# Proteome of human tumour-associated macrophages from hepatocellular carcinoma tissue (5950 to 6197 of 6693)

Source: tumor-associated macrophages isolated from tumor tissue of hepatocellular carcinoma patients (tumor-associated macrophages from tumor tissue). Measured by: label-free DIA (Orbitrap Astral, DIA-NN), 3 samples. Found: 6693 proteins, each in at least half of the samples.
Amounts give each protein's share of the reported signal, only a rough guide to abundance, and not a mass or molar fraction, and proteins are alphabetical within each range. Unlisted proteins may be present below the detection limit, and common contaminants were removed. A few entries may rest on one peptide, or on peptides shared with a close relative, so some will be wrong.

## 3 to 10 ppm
Mth938 domain-containing protein (AAMDC); Alanyl-tRNA editing protein Aarsd1 (AARSD1); Phospholipid-transporting ATPase ABCA3 (ABCA3); Adrenocortical dysplasia protein homolog (ACD); ADP-ribosylhydrolase ARH1 (ADPRH); Zinc finger protein AEBP2 (AEBP2); ATPase family gene 2 protein homolog B (AFG2B); RNA demethylase ALKBH5 (ALKBH5); Alpha-ketoglutarate-dependent dioxygenase alkB homolog 7, mitochondrial (ALKBH7).
Alpha-methylacyl-CoA racemase (AMACR); Anaphase-promoting complex subunit 15 (ANAPC15); Ankyrin repeat domain-containing protein 30B (ANKRD30B); Adenomatous polyposis coli protein 2 (APC2); Rho GTPase-activating protein 33 (ARHGAP33); LisH domain-containing protein ARMC9 (ARMC9); Activating signal cointegrator 1 complex subunit 1 (ASCC1); Putative Polycomb group protein ASXL3 (ASXL3); Phospholipid-transporting ATPase IF (ATP11B).
Copper-transporting ATPase 1 (ATP7A); Ataxin-1-like (ATXN1L); Ataxin-3 (ATXN3); Late secretory pathway protein AVL9 homolog (AVL9); Beta-1,3-galactosyltransferase 6 (B3GALT6); Homeobox protein BarH-like 1 (BARX1); Dehydrogenase/reductase SDR family member 6 (BDH2); Beclin-1 (BECN1); Biogenesis of lysosomal organelles complex 1 subunit 6 (BLOC1S6).
BRCA1-associated protein (BRAP); Uncharacterized protein C3orf38 (C3orf38); Voltage-dependent calcium channel subunit alpha-2/delta-1 (CACNA2D1); 3-oxoacyl-[acyl-carrier-protein] reductase (CBR4); Coiled-coil domain-containing protein 160 (CCDC160); Sialomucin core protein 24 (CD164); Anaphase-promoting complex subunit CDC26 (CDC26); Ubiquitin-conjugating enzyme E2 R1 (CDC34); CDC42 small effector protein 2 (CDC42SE2).
Cadherin-13 (CDH13); Cadherin-2 (CDH2); Cadherin 9 (CDH9); Centrosomal protein of 120 kDa (CEP120); Centrosomal protein 20 (CEP20); Cilia- and flagella-associated protein 206 (CFAP206); C-type lectin domain containing 16A (CLEC16A); Cap-specific mRNA (nucleoside-2'-O-)-methyltransferase 2 (CMTR2); Centrobin (CNTROB).
Conserved oligomeric Golgi complex subunit 4 (COG4); Collagen alpha-2(XI) chain (COL11A2); Collagen alpha-1(XVIII) chain (COL18A1); COMM domain-containing protein 3 (COMMD3); COP9 signalosome complex subunit 7b (COPS7B); Heme A synthase COX15 (COX15); Cytoplasmic polyadenylation element-binding protein 4 (CPEB4); CREB-binding protein (CREBBP); CWF19-like protein 2 (CWF19L2).
DENN domain-containing protein 4C (DENND4C); Short-chain dehydrogenase/reductase 3 (DHRS3); ATP-dependent DNA/RNA helicase DHX36 (DHX36); Disco interacting protein 2 homolog C (DIP2C); Dynein axonemal heavy chain 11 (DNAH11); Dystrobrevin alpha (DTNA); tRNA-uridine aminocarboxypropyltransferase 1 (DTWD1); Egl nine homolog 1 (EGLN1); Translation initiation factor eIF2B subunit delta (EIF2B4).
Eukaryotic translation initiation factor 4E-binding protein 2 (EIF4EBP2); ELAV-like protein 3 (ELAVL3); ETS-related transcription factor Elf-4 (ELF4); ENAH actin regulator (ENAH); Eomesodermin homolog (EOMES); General transcription and DNA repair factor IIH helicase subunit XPD (ERCC2); DNA excision repair protein ERCC-6 (ERCC6); Protein phosphatase EYA3 (EYA3); Tissue factor (F3).
Acyl-CoA (8-3)-desaturase (FADS1); Acyl-CoA 6-desaturase (FADS2); Phenylalanine--tRNA ligase, mitochondrial (FARS2); F-box/LRR-repeat protein 6 (FBXL6); FYVE, RhoGEF and PH domain-containing protein 3 (FGD3); Forkhead box protein O3 (FOXO3); FERM domain-containing protein 4A (FRMD4A); FYVE and coiled-coil domain-containing protein 1 (FYCO1); Gigaxonin (GAN).
GATA zinc finger domain-containing protein 1 (GATAD1); PDZ domain-containing protein GIPC2 (GIPC2); Bifunctional UDP-N-acetylglucosamine 2-epimerase/N-acetylmannosamine kinase (GNE); RAB6-interacting golgin (GORAB); G protein-coupled receptor kinase 6 (GRK6); Metabotropic glutamate receptor 1 (GRM1); General transcription factor IIH subunit 1 (GTF2H1); HAUS augmin-like complex subunit 6 (HAUS6); Histidine decarboxylase (HDC).
Hypoxia-inducible factor 1-alpha inhibitor (HIF1AN); HLA class II histocompatibility antigen, DR alpha chain (HLA-DRA); Homer protein homolog 2 (HOMER2); Interferon alpha-inducible protein 27-like protein 2 (IFI27L2); IFNAR2-IL10RB readthrough (IFNAR2-IL10RB); Inhibin beta A chain (INHBA); Inhibin beta E chain (INHBE); INO80 complex subunit B (INO80B); Tyrosine-protein kinase JAK1 (JAK1).
KAT8 regulatory NSL complex subunit 1 (KANSL1); Kelch-like ECH-associated protein 1 (KEAP1); Krueppel-like factor 10 (KLF10); Kelch-like protein 29 (KLHL29); Keratin, type I cytoskeletal 18 (KRT18); Lipase maturation factor 2 (LMF2); Low-density lipoprotein receptor-related protein 12 (LRP12); E3 ubiquitin-protein ligase LRSAM1 (LRSAM1); Lymphocyte antigen 96 (LY96).
Mitogen-activated protein kinase kinase kinase 3 (MAP3K3); Mediator of RNA polymerase II transcription subunit 20 (MED20); Homeobox protein Meis1 (MEIS1); Meteorin-like protein (METRNL); 12S rRNA N(4)-cytidine methyltransferase METTL15 (METTL15); Mitofusin-1 (MFN1); Mitochondrial genome maintenance exonuclease 1 (MGME1); Muskelin (MKLN1); Protein AF-10 (MLLT10).
Protein AF-17 (MLLT6); Large ribosomal subunit protein bL36m (MRPL36); Metal-response element-binding transcription factor 2 (MTF2); 5-formyltetrahydrofolate cyclo-ligase (MTHFS); Phosphatidylinositol-3,5-bisphosphate 3-phosphatase MTMR6 (MTMR6); SOSS complex subunit B1 (NABP2); N-acetylglucosamine-1-phosphodiester alpha-N-acetylglucosaminidase (NAGPA); Nuclear factor 1 C-type (NFIC); NF-kappa-B inhibitor epsilon (NFKBIE).
Peptide-N(4)-(N-acetyl-beta-glucosaminyl)asparagine amidase (NGLY1); NF-kappa-B inhibitor-interacting Ras-like protein 2 (NKIRAS2); Nucleoside diphosphate kinase 6 (NME6); Protein N-terminal asparagine amidohydrolase (NTAN1); Mitochondrial coenzyme A diphosphatase NUDT8 (NUDT8); Opioid growth factor receptor-like protein 1 (OGFRL1); Olfactory receptor 4A47 (OR4A47); Oxysterol-binding protein 2 (OSBP2); Oxysterol-binding protein-related protein 3 (OSBPL3).
tRNA N6-adenosine threonylcarbamoyltransferase, mitochondrial (OSGEPL1); Platelet-activating factor acetylhydrolase 2, cytoplasmic (PAFAH2); Protein mono-ADP-ribosyltransferase PARP14 (PARP14); Beta-parvin (PARVB); Pre-B-cell leukemia transcription factor 2 (PBX2); Protocadherin gamma-C3 (PCDHGC3); Retinal rod rhodopsin-sensitive cGMP 3',5'-cyclic phosphodiesterase subunit delta (PDE6D); PDZ domain-containing protein 8 (PDZD8); Phosphatase and actin regulator (PHACTR2).
Phosphatase and actin regulator 4 (PHACTR4); PHD finger protein 20-like protein 1 (PHF20L1); Progesterone-induced-blocking factor 1 (PIBF1); Phosphatidylinositol 4-phosphate 5-kinase type-1 beta (PIP5K1B); 5'-3' exonuclease PLD4 (PLD4); Phospholipid scramblase 1 (PLSCR1); Plexin-C1 (PLXNC1); DNA-directed RNA polymerase III subunit RPC2 (POLR3B); DNA-directed RNA polymerase III subunit RPC10 (POLR3K).
HCG2039996 (PPAN-P2RY11); Serine/threonine-protein phosphatase 2A 56 kDa regulatory subunit epsilon isoform (PPP2R5E); Protein kinase C alpha type (PRKCA); PRKR-interacting protein 1 (PRKRIP1); Phosphatidylserine synthase 2 (PTDSS2); Glutaminyl-peptide cyclotransferase-like protein (QPCTL); Ras-related protein Rab-9B (RAB9B); Ras GTPase-activating protein 4B (RASA4B); RAS protein activator like-3 (RASAL3).
Ribokinase (RBKS); Roquin-1 (RC3H1); Reticulocalbin-3 (RCN3); Replication factor C subunit 3 (RFC3); DNA-binding protein RFXANK (RFXANK); RANBP2-like and GRIP domain-containing protein 2 (RGPD2); Regulator of G-protein signaling 1 (RGS1); Ribonuclease H2 subunit B (RNASEH2B); E3 ubiquitin-protein ligase RNF114 (RNF114).
E3 ubiquitin-protein ligase RNF146 (RNF146); Ring finger protein 213 (RNF213); E3 ubiquitin-protein ligase RNF6 (RNF6); Pseudouridylate synthase RPUSD2 (RPUSD2); Ribonucleoside-diphosphate reductase large subunit (RRM1); AP-4 complex accessory subunit RUSC2 (RUSC2); Protein SAAL1 (SAAL1); Protein Smaug homolog 2 (SAMD4B); Histone deacetylase complex subunit SAP30 (SAP30).
Sex comb on midleg-like protein 2 (SCML2); Serine/threonine-protein kinase Sgk3 (SGK3); Sialoadhesin (SIGLEC1); Signal-regulatory protein beta-1 (SIRPB1); Superkiller complex protein 3 (SKIC3); Solute carrier family 11 member 2 (SLC11A2); Excitatory amino acid transporter 1 (SLC1A3); Proton myo-inositol cotransporter (SLC2A13); Solute carrier family 2, facilitated glucose transporter member 5 (SLC2A5).
Proton-coupled zinc antiporter SLC30A9, mitochondrial (SLC30A9); Mitochondrial sodium/calcium exchanger protein (SLC8B1); Schlafen family member 5 (SLFN5); Sarcolemmal membrane-associated protein (SLMAP); Nonsense-mediated mRNA decay factor SMG9 (SMG9); Small integral membrane protein 12 (SMIM12); snRNA-activating protein complex subunit 2 (SNAPC2); Sperm-associated antigen 7 (SPAG7); SPARC-like protein 1 (SPARCL1).
Spindlin interactor and repressor of chromatin-binding protein (SPINDOC); Serine palmitoyltransferase 2 (SPTLC2); S1 RNA-binding domain-containing protein 1 (SRBD1); SRSF protein kinase 2 (SRPK2); Sulfiredoxin-1 (SRXN1); CMP-N-acetylneuraminate-beta-galactosamide-alpha-2,3-sialyltransferase 4 (ST3GAL4); Syntaxin-binding protein 1 (STXBP1); Sushi domain-containing protein 6 (SUSD6); Transforming acidic coiled-coil-containing protein 3 (TACC3).
Tapasin-related protein (TAPBPL); Tax1-binding protein 1 (TAX1BP1); TBC1 domain family member 17 (TBC1D17); Tudor domain-containing protein 6 (TDRD6); Thyrotroph embryonic factor (TEF); Thymidine kinase, cytosolic (TK1); Talin-2 (TLN2); Transmembrane protein 65 (TMEM65); Transportin-3 (TNPO3).
Trinucleotide repeat-containing gene 18 protein (TNRC18); Tensin-2 (TNS2); DNA topoisomerase I (TOP1MT); Tryptophan 5-hydroxylase 1 (TPH1); TNF receptor-associated factor 1 (TRAF1); TNF receptor-associated factor 2 (TRAF2); E3 ubiquitin-protein ligase TRIM56 (TRIM56); Pachytene checkpoint protein 2 homolog (TRIP13); Testis-specific Y-encoded-like protein 5 (TSPYL5).
Transcription termination factor 1 (TTF1); Ubiquitin-conjugating enzyme E2 J2 (UBE2J2); Ubiquitin-like protein 3 (UBL3); Ubinuclein-2 (UBN2); E3 ubiquitin-protein ligase UHRF1 (UHRF1); Protein unc-119 homolog B (UNC119B); Protein unc-50 homolog (UNC50); Unhealthy ribosome biogenesis protein 2 homolog (URB2); ubiquitinyl hydrolase 1 (USP19).
Ubiquitin carboxyl-terminal hydrolase 3 (USP3); Uronyl 2-sulfotransferase (UST); Pantetheinase (VNN1); Pantetheine hydrolase VNN2 (VNN2); Serine/threonine-protein kinase VRK3 (VRK3); WD repeat and HMG-box DNA-binding protein 1 (WDHD1); Protein wntless homolog (WLS); Telomerase Cajal body protein 1 (WRAP53); Protein archease (ZBTB8OS).
Zinc finger CCHC domain-containing protein 7 (ZCCHC7); Palmitoyltransferase ZDHHC6 (ZDHHC6); Zinc finger MYM-type protein 2 (ZMYM2); Zinc finger protein 106 (ZNF106); Zinc finger protein 532 (ZNF532).